**sarnp – SAP domain-containing ribonucleoprotein in Danio rerio [F1QT63]**

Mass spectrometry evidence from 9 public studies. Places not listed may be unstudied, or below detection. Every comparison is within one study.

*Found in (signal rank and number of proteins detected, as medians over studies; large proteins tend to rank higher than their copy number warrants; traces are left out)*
  endothelial cells; #480 of 2000 (1 study)
  larva; #850 of 6000 (1 study)
  embryo; #510 of 1500 (1 study)
  liver; #1000 of 5200 (1 study)
  atrium; #1100 of 5300 (1 study)
  PAC2 cells; #1300 of 6400 (1 study)
  ventricle; #1500 of 5000 (1 study)
  larval trunk; #2000 of 5700 (1 study)
  eye; #1600 of 2700 (1 study)
  sperm; #3000 of 4700 (1 study)